**Proteome of untreated human monocyte-derived macrophages differentiated with GM-CSF [1-417 of 2085]**

Human blood monocytes were differentiated into macrophages over six days in culture with GM-CSF. These cells are the untreated controls from a study of the membrane attack complex, the pore-forming end product of the complement cascade. At sublytic doses it perturbs cell metabolism and mitochondria without killing the cell. The cells were kept in plain assay medium for four hours before lysis.

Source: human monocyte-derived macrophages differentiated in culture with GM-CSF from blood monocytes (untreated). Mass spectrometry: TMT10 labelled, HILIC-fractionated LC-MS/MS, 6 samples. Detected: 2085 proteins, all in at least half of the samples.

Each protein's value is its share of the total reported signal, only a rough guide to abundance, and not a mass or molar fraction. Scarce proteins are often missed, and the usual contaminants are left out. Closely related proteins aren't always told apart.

AHNAK (Neuroblast differentiation-associated protein AHNAK): 1.4%; FLNA (Filamin-A): 1.3%; VIM (Vimentin): 1.2%; MYH9 (Myosin-9): 1.2%; ACTB (Actin, cytoplasmic 1): 1.1%; PKM (Pyruvate kinase PKM): 0.87%; PLEC (Plectin): 0.87%; TLN1 (Talin-1): 0.78%; LCP1 (Plastin-2): 0.72%; GSN (Gelsolin): 0.65%; FBP1 (Fructose-1,6-bisphosphatase 1): 0.65%; CLTC (Clathrin heavy chain 1): 0.64%; IQGAP1 (Ras GTPase-activating-like protein IQGAP1): 0.62%; ENO1 (Alpha-enolase): 0.6%; GAPDH (Glyceraldehyde-3-phosphate dehydrogenase): 0.55%; MYOF (Myoferlin): 0.53%; HSPA8 (Heat shock cognate 71 kDa protein): 0.5%; HSP90AB1 (Heat shock protein HSP 90-beta): 0.5%; EEF1A1/EEF1A1P5 (Elongation factor 1-alpha 1): 0.49%; ANXA2/ANXA2P2 (Annexin A2): 0.48%; EEF2 (Elongation factor 2): 0.46%; MSN (Moesin): 0.45%; ALDOA (Fructose-bisphosphate aldolase A): 0.45%; RRBP1 (Ribosome-binding protein 1): 0.43%; PGK1 (Phosphoglycerate kinase 1): 0.41%; ACTN4 (Alpha-actinin-4): 0.4%.
HSP90B1 (Endoplasmin): 0.39%; CALR (Calreticulin): 0.38%; P4HB (Protein disulfide-isomerase): 0.36%; VCP (Transitional endoplasmic reticulum ATPase): 0.36%; DYNC1H1 (Cytoplasmic dynein 1 heavy chain 1): 0.36%; TFRC (Transferrin receptor protein 1): 0.35%; LTA4H (Leukotriene A-4 hydrolase): 0.35%; PGD (6-phosphogluconate dehydrogenase, decarboxylating): 0.34%; HSPA5 (Endoplasmic reticulum chaperone BiP): 0.33%; GDI2 (Rab GDP dissociation inhibitor beta): 0.32%; TUBA1B (Tubulin alpha-1B chain): 0.32%; PDIA4 (Protein disulfide-isomerase A4): 0.32%; ACTN1 (Alpha-actinin-1): 0.31%; ANXA5 (Annexin A5): 0.3%; G6PD (Glucose-6-phosphate 1-dehydrogenase): 0.3%; HSPD1 (60 kDa heat shock protein, mitochondrial): 0.3%; CFL1 (Cofilin-1): 0.29%; TKT (Transketolase): 0.28%; HSPA9 (Stress-70 protein, mitochondrial): 0.28%; CAP1 (Adenylyl cyclase-associated protein 1): 0.28%; FASN (Fatty acid synthase): 0.28%; STIP1 (Stress-induced-phosphoprotein 1): 0.27%; WARS1 (Tryptophan--tRNA ligase, cytoplasmic): 0.26%; ATP5F1B (ATP synthase F(1) complex subunit beta, mitochondrial): 0.26%; HK3 (Hexokinase-3): 0.26%; PTPN6 (Tyrosine-protein phosphatase non-receptor type 6): 0.25%.
YWHAZ (14-3-3 protein zeta/delta): 0.25%; HSP90AA1 (Heat shock protein HSP 90-alpha): 0.25%; PDIA3 (Protein disulfide-isomerase A3): 0.25%; ANXA1 (Annexin A1): 0.25%; MVP (Major vault protein): 0.25%; GPI (Glucose-6-phosphate isomerase): 0.24%; ATP6V1B2 (V-type proton ATPase subunit B, brain isoform): 0.24%; CANX (Calnexin): 0.24%; CTSD (Cathepsin D): 0.24%; LGALS3 (Galectin-3): 0.23%; VCL (Vinculin): 0.23%; TUBB4B (Tubulin beta-4B chain): 0.23%; ATP6V1A (V-type proton ATPase catalytic subunit A): 0.23%; EIF4A1 (Eukaryotic initiation factor 4A-I): 0.23%; WDR1 (WD repeat-containing protein 1): 0.23%; ACTR3 (Actin-related protein 3): 0.23%; LDHA (L-lactate dehydrogenase A chain): 0.23%; PRDX1 (Peroxiredoxin-1): 0.23%; LMNA (Prelamin-A/C): 0.22%; IDH1 (Isocitrate dehydrogenase [NADP] cytoplasmic): 0.22%; LRPPRC (Leucine-rich PPR motif-containing protein, mitochondrial): 0.22%; COPA (Coatomer subunit alpha): 0.22%; CNDP2 (Cytosolic non-specific dipeptidase): 0.22%; MRC1 (Macrophage mannose receptor 1): 0.21%; PFN1 (Profilin-1): 0.21%; TGM2 (Protein-glutamine gamma-glutamyltransferase 2): 0.21%.
HADHA (Trifunctional enzyme subunit alpha, mitochondrial): 0.21%; CAPG (Macrophage-capping protein): 0.21%; SAMHD1 (Deoxynucleoside triphosphate triphosphohydrolase SAMHD1): 0.2%; TPM4 (Tropomyosin alpha-4 chain): 0.2%; FERMT3 (Fermitin family homolog 3): 0.2%; ATP5F1A (ATP synthase F(1) complex subunit alpha, mitochondrial): 0.2%; TPI1 (Triosephosphate isomerase): 0.2%; SQOR (Sulfide:quinone oxidoreductase, mitochondrial): 0.2%; MDH2 (Malate dehydrogenase, mitochondrial): 0.2%; PGAM1 (Phosphoglycerate mutase 1): 0.2%; UBA1 (Ubiquitin-like modifier-activating enzyme 1): 0.19%; HSD17B4 (Peroxisomal multifunctional enzyme type 2): 0.19%; ATP1A1 (Sodium/potassium-transporting ATPase subunit alpha-1): 0.19%; PPIA (Peptidyl-prolyl cis-trans isomerase A): 0.19%; PTPRC (Receptor-type tyrosine-protein phosphatase C): 0.19%; ITGAM (Integrin alpha-M): 0.18%; ACO2 (Aconitate hydratase, mitochondrial): 0.18%; HSPA4 (Heat shock 70 kDa protein 4): 0.18%; SND1 (Staphylococcal nuclease domain-containing protein 1): 0.18%; ARF1/ARF3 (ADP-ribosylation factor 1): 0.18%; NCL (Nucleolin): 0.18%; RPN1 (Dolichyl-diphosphooligosaccharide--protein glycosyltransferase subunit 1): 0.17%; RAB1A (Ras-related protein Rab-1A): 0.17%; DPYSL2 (Dihydropyrimidinase-related protein 2): 0.17%; HSPH1 (Heat shock protein 105 kDa): 0.17%; LGALS1 (Galectin-1): 0.17%.
VDAC1 (Non-selective voltage-gated ion channel VDAC1): 0.17%; CCT8 (T-complex protein 1 subunit theta): 0.16%; ARPC2 (Actin-related protein 2/3 complex subunit 2): 0.16%; HYOU1 (Hypoxia up-regulated protein 1): 0.16%; GSTP1 (Glutathione S-transferase P): 0.16%; S100A11 (Protein S100-A11): 0.16%; FABP5 (Fatty acid-binding protein 5): 0.16%; ACLY (ATP-citrate synthase): 0.16%; LAP3 (Cytosol aminopeptidase): 0.16%; UBA52/RPS27A/UBB/… (Ubiquitin-ribosomal protein eL40 fusion protein): 0.16%; TALDO1 (Transaldolase): 0.16%; HNRNPK (Heterogeneous nuclear ribonucleoprotein K): 0.16%; LSP1 (Lymphocyte-specific protein 1): 0.15%; BCAP31 (B-cell receptor-associated protein 31): 0.15%; ARHGDIB (Rho GDP-dissociation inhibitor 2): 0.15%; HNRNPA1/HNRNPA1L2 (Heterogeneous nuclear ribonucleoprotein A1): 0.15%; CORO1C (Coronin-1C): 0.15%; CES1 (Liver carboxylesterase 1): 0.15%; ATP2A2 (Sarcoplasmic/endoplasmic reticulum calcium ATPase 2): 0.15%; PYGL (Glycogen phosphorylase, liver form): 0.15%; ANXA11 (Annexin A11): 0.15%; EIF3A (Eukaryotic translation initiation factor 3 subunit A): 0.15%; XRCC6 (X-ray repair cross-complementing protein 6): 0.15%; ANXA6 (Annexin A6): 0.15%; RAB7A (Ras-related protein Rab-7a): 0.15%; EIF4G1 (Eukaryotic translation initiation factor 4 gamma 1): 0.15%.
RPLP0 (Large ribosomal subunit protein uL10): 0.14%; H4C1 (Histone H4): 0.14%; COPB1 (Coatomer subunit beta): 0.14%; COPB2 (Coatomer subunit beta'): 0.14%; CA2 (Carbonic anhydrase 2): 0.14%; KPNB1 (Importin subunit beta-1): 0.14%; MDH1 (Malate dehydrogenase, cytoplasmic): 0.14%; COPG1 (Coatomer subunit gamma-1): 0.14%; C3 (Complement C3): 0.14%; IQGAP2 (Ras GTPase-activating-like protein IQGAP2): 0.14%; SLC25A5 (ADP/ATP translocase 2): 0.14%; CLIC1 (Chloride intracellular channel protein 1): 0.14%; PABPC1/PABPC3 (Polyadenylate-binding protein 1): 0.14%; PDIA6 (Protein disulfide-isomerase A6): 0.13%; EPRS1 (Bifunctional glutamate/proline--tRNA ligase): 0.13%; VPS35 (Vacuolar protein sorting-associated protein 35): 0.13%; HNRNPA2B1 (Heterogeneous nuclear ribonucleoproteins A2/B1): 0.13%; GNAI2 (Guanine nucleotide-binding protein G(i) subunit alpha-2): 0.13%; GANAB (Neutral alpha-glucosidase AB): 0.13%; PLIN3 (Perilipin-3): 0.13%; EEF1G (Elongation factor 1-gamma): 0.13%; CORO1A (Coronin-1A): 0.13%; PPP2R1A (Serine/threonine-protein phosphatase 2A 65 kDa regulatory subunit A alpha isoform): 0.13%; PRDX6 (Peroxiredoxin-6): 0.13%; CSTB (Cystatin-B): 0.13%; YWHAE (14-3-3 protein epsilon): 0.13%.
VAT1 (Synaptic vesicle membrane protein VAT-1 homolog): 0.13%; APOBR (Apolipoprotein B receptor): 0.13%; PDCD6IP (Programmed cell death 6-interacting protein): 0.13%; LDHB (L-lactate dehydrogenase B chain): 0.13%; FH (Fumarate hydratase, mitochondrial): 0.13%; NCF2 (Neutrophil cytosol factor 2): 0.13%; ANXA4 (Annexin A4): 0.13%; ACSL1 (Long-chain-fatty-acid--CoA ligase 1): 0.13%; ITGAX (Integrin alpha-X): 0.13%; LRP1 (Prolow-density lipoprotein receptor-related protein 1): 0.13%; EVL (Ena/VASP-like protein): 0.13%; NME2/NME2P1 (Nucleoside diphosphate kinase B): 0.13%; RNPEP (Aminopeptidase B): 0.13%; HEXB (Beta-hexosaminidase subunit beta): 0.13%; RPS3 (Small ribosomal subunit protein uS3): 0.13%; CYP27A1 (Sterol 26-hydroxylase, mitochondrial): 0.12%; PLEK (Pleckstrin): 0.12%; CTSB (Cathepsin B): 0.12%; EEF1D (Elongation factor 1-delta): 0.12%; UGP2 (UTP--glucose-1-phosphate uridylyltransferase): 0.12%; GPD2 (Glycerol-3-phosphate dehydrogenase, mitochondrial): 0.12%; XRCC5 (X-ray repair cross-complementing protein 5): 0.12%; ACO1 (Cytoplasmic aconitate hydratase): 0.12%; ZYX (Zyxin): 0.12%; ITGB2 (Integrin beta-2): 0.12%; HSPA1B/HSPA1A (Heat shock 70 kDa protein 1B): 0.12%.
TCP1 (T-complex protein 1 subunit alpha): 0.12%; MTHFD1 (C-1-tetrahydrofolate synthase, cytoplasmic): 0.12%; ALDH1A1 (Aldehyde dehydrogenase 1A1): 0.12%; CKAP4 (Cytoskeleton-associated protein 4): 0.12%; LASP1 (LIM and SH3 domain protein 1): 0.12%; MYL6 (Myosin light polypeptide 6): 0.12%; ACTR2 (Actin-related protein 2): 0.12%; AP2B1 (AP-2 complex subunit beta): 0.11%; RACK1 (Small ribosomal subunit protein RACK1): 0.11%; TUBB (Tubulin beta chain): 0.11%; GARS1 (Glycine--tRNA ligase): 0.11%; MYO1F (Unconventional myosin-If): 0.11%; PSME1 (Proteasome activator complex subunit 1): 0.11%; H2BC14/H2BC15/H2BC9/… (Histone H2B type 1-M): 0.11%; ESYT1 (Extended synaptotagmin-1): 0.11%; CALU (Calumenin): 0.11%; CCT5 (T-complex protein 1 subunit epsilon): 0.11%; RNH1 (Ribonuclease inhibitor): 0.11%; AKR1A1 (Aldo-keto reductase family 1 member A1): 0.11%; STAT1 (Signal transducer and activator of transcription 1-alpha/beta): 0.11%; NSF (Vesicle-fusing ATPase): 0.11%; MYL12A (Myosin regulatory light chain 12A): 0.11%; SH3BGRL (Adapter SH3BGRL): 0.11%; ACAA2 (3-ketoacyl-CoA thiolase, mitochondrial): 0.11%; CS (Citrate synthase, mitochondrial): 0.11%; CCT2 (T-complex protein 1 subunit beta): 0.11%.
ARPC1B (Actin-related protein 2/3 complex subunit 1B): 0.11%; ERAP1 (Endoplasmic reticulum aminopeptidase 1): 0.11%; FLNB (Filamin-B): 0.11%; RPN2 (Dolichyl-diphosphooligosaccharide--protein glycosyltransferase subunit 2): 0.11%; UGGT1 (UDP-glucose:glycoprotein glucosyltransferase 1): 0.11%; CAPZA1 (F-actin-capping protein subunit alpha-1): 0.11%; ATP6V1C1 (V-type proton ATPase subunit C 1): 0.11%; VDAC2 (Non-selective voltage-gated ion channel VDAC2): 0.11%; CCT3 (T-complex protein 1 subunit gamma): 0.11%; ATIC (Bifunctional purine biosynthesis protein ATIC): 0.11%; SYNCRIP (Heterogeneous nuclear ribonucleoprotein Q): 0.11%; PRKDC (DNA-dependent protein kinase catalytic subunit): 0.11%; ARPC3 (Actin-related protein 2/3 complex subunit 3): 0.11%; TUFM (Elongation factor Tu, mitochondrial): 0.1%; NARS1 (Asparagine--tRNA ligase, cytoplasmic): 0.1%; RPS2 (Small ribosomal subunit protein uS5): 0.1%; RHOA (Transforming protein RhoA): 0.1%; GSTO1 (Glutathione S-transferase omega-1): 0.1%; TWF2 (Twinfilin-2): 0.1%; CAST (Calpastatin): 0.1%; SERPINB1 (Leukocyte elastase inhibitor): 0.1%; IARS1 (Isoleucine--tRNA ligase, cytoplasmic): 0.1%; PGM2 (Phosphopentomutase): 0.1%; NPM1 (Nucleophosmin): 0.099%; DIAPH1 (Protein diaphanous homolog 1): 0.099%; TAGLN2 (Transgelin-2): 0.099%.
COTL1 (Coactosin-like protein): 0.099%; CYBB (NADPH oxidase 2): 0.099%; VASP (Vasodilator-stimulated phosphoprotein): 0.099%; RPL7 (Large ribosomal subunit protein uL30): 0.097%; ARPC5 (Actin-related protein 2/3 complex subunit 5): 0.097%; ILF3 (Interleukin enhancer-binding factor 3): 0.097%; PHB1 (Prohibitin 1): 0.096%; H1-4 (Histone H1.4): 0.095%; CAPZB (F-actin-capping protein subunit beta): 0.095%; NIBAN1 (Protein Niban 1): 0.095%; SEPTIN9 (Septin-9): 0.095%; HNRNPU (Heterogeneous nuclear ribonucleoprotein U): 0.095%; SCPEP1 (Retinoid-inducible serine carboxypeptidase): 0.095%; HNRNPM (Heterogeneous nuclear ribonucleoprotein M): 0.095%; PAK2 (Serine/threonine-protein kinase PAK 2): 0.095%; IDH2 (Isocitrate dehydrogenase [NADP], mitochondrial): 0.095%; TYMP (Thymidine phosphorylase): 0.094%; SNX2 (Sorting nexin-2): 0.094%; MACROH2A1 (Core histone macro-H2A.1): 0.094%; NPEPPS (Puromycin-sensitive aminopeptidase): 0.094%; NCEH1 (Neutral cholesterol ester hydrolase 1): 0.093%; MNDA (Myeloid cell nuclear differentiation antigen): 0.093%; LONP1 (Lon protease homolog, mitochondrial): 0.093%; PCBP1 (Poly(rC)-binding protein 1): 0.093%; HM13 (Signal peptide peptidase): 0.092%; CYFIP1 (Cytoplasmic FMR1-interacting protein 1): 0.092%.
GCLC (Glutamate--cysteine ligase catalytic subunit): 0.092%; HSPB1 (Heat shock protein beta-1): 0.092%; PPIB (Peptidyl-prolyl cis-trans isomerase B): 0.092%; TRPV2 (Transient receptor potential cation channel subfamily V member 2): 0.092%; YARS1 (Tyrosine--tRNA ligase, cytoplasmic): 0.092%; RAB14 (Ras-related protein Rab-14): 0.091%; PCK2 (Phosphoenolpyruvate carboxykinase [GTP], mitochondrial): 0.091%; LMNB1 (Lamin-B1): 0.091%; EZR (Ezrin): 0.09%; RPS19 (Small ribosomal subunit protein eS19): 0.09%; TMSB4X (Thymosin beta-4): 0.09%; NIBAN2 (Protein Niban 2): 0.09%; ACADVL (Very long-chain specific acyl-CoA dehydrogenase, mitochondrial): 0.09%; PSMC3 (26S proteasome regulatory subunit 6A): 0.089%; TXN (Thioredoxin): 0.089%; EIF3L (Eukaryotic translation initiation factor 3 subunit L): 0.089%; CCT4 (T-complex protein 1 subunit delta): 0.088%; AARS1 (Alanine--tRNA ligase, cytoplasmic): 0.088%; GLUD1 (Glutamate dehydrogenase 1, mitochondrial): 0.088%; IMMT (MICOS complex subunit MIC60): 0.088%; PFKL (ATP-dependent 6-phosphofructokinase, liver type): 0.087%; CCT7 (T-complex protein 1 subunit eta): 0.087%; DBI (Acyl-CoA-binding protein): 0.087%; HNRNPD (Heterogeneous nuclear ribonucleoprotein D0): 0.086%; RPLP2 (Large ribosomal subunit protein P2): 0.086%; HADHB (Trifunctional enzyme subunit beta, mitochondrial): 0.086%.
FSCN1 (Fascin): 0.085%; RPL3 (Large ribosomal subunit protein uL3): 0.085%; RTN4 (Reticulon-4): 0.085%; FLII (Protein flightless-1 homolog): 0.085%; CLIC4 (Chloride intracellular channel protein 4): 0.085%; PDXK (Pyridoxal kinase): 0.085%; KCTD12 (BTB/POZ domain-containing protein KCTD12): 0.084%; PSMC2 (26S proteasome regulatory subunit 7): 0.084%; CCT6A (T-complex protein 1 subunit zeta): 0.084%; YWHAG (14-3-3 protein gamma): 0.084%; SERBP1 (SERPINE1 mRNA-binding protein 1): 0.084%; HCLS1 (Hematopoietic lineage cell-specific protein): 0.083%; PACSIN2 (Protein kinase C and casein kinase substrate in neurons protein 2): 0.083%; KIF5B (Kinesin-1 heavy chain): 0.083%; TPT1 (Translationally-controlled tumor protein): 0.083%; GRB2 (Growth factor receptor-bound protein 2): 0.083%; APOE (Apolipoprotein E): 0.082%; CDC42 (Cell division control protein 42 homolog): 0.082%; XPO1 (Exportin-1): 0.082%; NOMO3/NOMO1/NOMO2 (BOS complex subunit NOMO3): 0.081%; CDC37 (Hsp90 co-chaperone Cdc37): 0.081%; ATP6V1E1 (V-type proton ATPase subunit E 1): 0.081%; PREP (Prolyl endopeptidase): 0.081%; SLC25A3 (Solute carrier family 25 member 3): 0.08%; PRAM1 (PML-RARA-regulated adapter molecule 1): 0.08%; ATP6V1H (V-type proton ATPase subunit H): 0.08%.
PSMD13 (26S proteasome non-ATPase regulatory subunit 13): 0.08%; RPS3A (Small ribosomal subunit protein eS1): 0.08%; COLGALT1 (Procollagen galactosyltransferase 1): 0.08%; ST13/ST13P5 (Hsc70-interacting protein): 0.079%; RARS1 (Arginine--tRNA ligase, cytoplasmic): 0.079%; KYNU (Kynureninase): 0.079%; EHD4 (EH domain-containing protein 4): 0.079%; PPP1CA (Serine/threonine-protein phosphatase PP1-alpha catalytic subunit): 0.079%; CBR1 (Carbonyl reductase [NADPH] 1): 0.078%; RPL4 (Large ribosomal subunit protein uL4): 0.078%; ERP29 (Endoplasmic reticulum resident protein 29): 0.078%; PRDX3 (Thioredoxin-dependent peroxide reductase, mitochondrial): 0.078%; HK1 (Hexokinase-1): 0.077%; LGALS9 (Galectin-9): 0.077%; HDLBP (Vigilin): 0.077%; GM2A (Ganglioside GM2 activator): 0.077%; LRRFIP1 (Leucine-rich repeat flightless-interacting protein 1): 0.076%; RPL5 (Large ribosomal subunit protein uL18): 0.076%; DPP3 (Dipeptidyl peptidase 3): 0.076%; VAPA (Vesicle-associated membrane protein-associated protein A): 0.076%; AHCY (Adenosylhomocysteinase): 0.075%; S100A4 (Protein S100-A4): 0.075%; ATL3 (Atlastin-3): 0.074%; RAP1B/RAP1BL (Ras-related protein Rap-1b): 0.074%; COMT (Catechol O-methyltransferase): 0.074%; NAP1L1 (Nucleosome assembly protein 1-like 1): 0.073%.
RAB5C (Ras-related protein Rab-5C): 0.073%; PRKCSH (Glucosidase 2 subunit beta): 0.073%; PYCARD (Apoptosis-associated speck-like protein containing a CARD): 0.073%; RPL6 (Large ribosomal subunit protein eL6): 0.073%; USO1 (General vesicular transport factor p115): 0.072%; CORO7 (Coronin-7): 0.072%; H2AC14/H2AC12/H2AJ/… (Histone H2A type 1-J): 0.072%; PSMD11 (26S proteasome non-ATPase regulatory subunit 11): 0.072%; ARPC4 (Actin-related protein 2/3 complex subunit 4): 0.072%; RPL12 (Large ribosomal subunit protein uL11): 0.072%; RBMX/RBMXL1 (RNA-binding motif protein, X chromosome): 0.072%; KARS1 (Lysine--tRNA ligase): 0.072%; HNRNPL (Heterogeneous nuclear ribonucleoprotein L): 0.071%; ACAT2 (Acetyl-CoA acetyltransferase, cytosolic): 0.071%; RPS8 (Small ribosomal subunit protein eS8): 0.071%; MATR3 (Matrin-3): 0.071%; PRKCD (Protein kinase C delta type): 0.071%; HSD17B12 (Very-long-chain 3-oxoacyl-CoA reductase): 0.071%; ACOT1/ACOT2 (Acyl-coenzyme A thioesterase 1): 0.071%; NAGK (N-acetyl-D-glucosamine kinase): 0.07%; SEPTIN2 (Septin-2): 0.07%; OSTF1 (Osteoclast-stimulating factor 1): 0.07%; LARS1 (Leucine--tRNA ligase, cytoplasmic): 0.07%; RPL7A (Large ribosomal subunit protein eL8): 0.07%; APEX1 (DNA repair nuclease/redox regulator APEX1): 0.07%; CAPZA2 (F-actin-capping protein subunit alpha-2): 0.07%.
RAB11A/RAB11B (Ras-related protein Rab-11A): 0.07%; POR (NADPH--cytochrome P450 reductase): 0.07%; GALM (Galactose mutarotase): 0.07%; RPSA (Small ribosomal subunit protein uS2): 0.07%; RPL17 (Large ribosomal subunit protein uL22): 0.069%; YWHAB (14-3-3 protein beta/alpha): 0.069%; PSMC5 (26S proteasome regulatory subunit 8): 0.069%; SSB (Lupus La protein): 0.069%; GATD3 (Glutamine amidotransferase-like class 1 domain-containing protein 3, mitochondrial): 0.069%; DAB2 (Disabled homolog 2): 0.068%; DDOST (Dolichyl-diphosphooligosaccharide--protein glycosyltransferase 48 kDa subunit): 0.068%; C4B (Complement C4-B): 0.068%; PNP (Purine nucleoside phosphorylase): 0.068%; CYCS (Cytochrome c): 0.068%; PTBP1 (Polypyrimidine tract-binding protein 1): 0.068%; SCP2 (Sterol carrier protein 2): 0.068%; OLA1 (Obg-like ATPase 1): 0.067%; EIF4G2 (Eukaryotic translation initiation factor 4 gamma 2): 0.067%; RPS7 (Small ribosomal subunit protein eS7): 0.067%; HNRNPC (Heterogeneous nuclear ribonucleoproteins C1/C2): 0.067%; RPL10A (Large ribosomal subunit protein uL1): 0.067%; DBNL (Drebrin-like protein): 0.067%; SLC3A2 (Amino acid transporter heavy chain SLC3A2): 0.066%; ESD (S-formylglutathione hydrolase): 0.066%; ARHGDIA (Rho GDP-dissociation inhibitor 1): 0.066%; GNB2 (Guanine nucleotide-binding protein G(I)/G(S)/G(T) subunit beta-2): 0.066%.
ATG7 (Ubiquitin-like modifier-activating enzyme ATG7): 0.066%; RAC2 (Ras-related C3 botulinum toxin substrate 2): 0.066%; AKR1B1 (Aldo-keto reductase family 1 member B1): 0.066%; RAN (GTP-binding nuclear protein Ran): 0.066%; DCTN2 (Dynactin subunit 2): 0.065%; PRKACA (cAMP-dependent protein kinase catalytic subunit alpha): 0.065%; DHX9 (ATP-dependent RNA helicase A): 0.065%; EIF3C/EIF3CL (Eukaryotic translation initiation factor 3 subunit C): 0.065%; AP2A1 (AP-2 complex subunit alpha-1): 0.065%; ACAA1 (3-ketoacyl-CoA thiolase, peroxisomal): 0.065%; ARCN1 (Coatomer subunit delta): 0.065%; DDX3X/DDX3Y (ATP-dependent RNA helicase DDX3X): 0.065%; PSMC6 (26S proteasome regulatory subunit 10B): 0.065%; SFPQ (Splicing factor, proline- and glutamine-rich): 0.064%; UQCRC2 (Cytochrome b-c1 complex subunit 2, mitochondrial): 0.064%; BLVRB (Flavin reductase (NADPH)): 0.064%; HNRNPA3 (Heterogeneous nuclear ribonucleoprotein A3): 0.064%; EML4 (Echinoderm microtubule-associated protein-like 4): 0.064%; PSMA7 (Proteasome subunit alpha type-7): 0.064%; ASAH1 (Acid ceramidase): 0.064%; ACSL4 (Long-chain-fatty-acid--CoA ligase 4): 0.064%; PARK7 (Parkinson disease protein 7): 0.064%; NCKAP1L (Nck-associated protein 1-like): 0.063%; HNRNPH1 (Heterogeneous nuclear ribonucleoprotein H): 0.063%; GLRX3 (Glutaredoxin-3): 0.063%; PA2G4 (Proliferation-associated protein 2G4): 0.063%.
ATP5PD (ATP synthase peripheral stalk subunit d, mitochondrial): 0.063%.

The most abundant proteins are cytoskeletal and membrane-scaffold proteins (AHNAK, filamin A, vimentin, non-muscle myosin IIA, actin, plectin, talin), interspersed with glycolytic enzymes such as pyruvate kinase, enolase, GAPDH, aldolase A and phosphoglycerate kinase. Leukocyte and myeloid proteins, including L-plastin, hexokinase-3 and leukotriene A-4 hydrolase, also rank high, consistent with a macrophage identity. Values are each protein's share of the total measured intensity, not absolute amounts.